# Q96K32 (cDNA FLJ14824 fis, clone OVARC1000771, moderately similar to RAS-RELATED PROTEIN RAB-2), Homo sapiens

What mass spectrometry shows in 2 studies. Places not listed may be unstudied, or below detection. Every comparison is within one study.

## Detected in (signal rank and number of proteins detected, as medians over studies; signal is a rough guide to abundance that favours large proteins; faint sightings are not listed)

- KCNR cells  no. 2200 of 8700 (1 study)
- MAST109 cells  no. 2300 of 8700 (1 study)
- Mast97 cells  no. 2400 of 8700 (1 study)
- SEM cells  no. 2700 of 8100 (1 study)